htpG (Chaperone protein HtpG) in Yersinia pestis

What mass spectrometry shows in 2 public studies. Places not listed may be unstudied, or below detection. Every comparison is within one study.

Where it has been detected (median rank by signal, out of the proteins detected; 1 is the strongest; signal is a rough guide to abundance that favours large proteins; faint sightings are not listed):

cultured cells | #85 of 1600 (1 study)
flea proventriculus (Yersinia pestis with Xenopsylla cheopis) | #260 of 1300 (1 study)

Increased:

hdfR deletion vs wild type, grown at 37 °C — Yersinia pestis KIM10+ grown in LB broth at 37 °C to mid-exponential phase — 1.8× (n=5)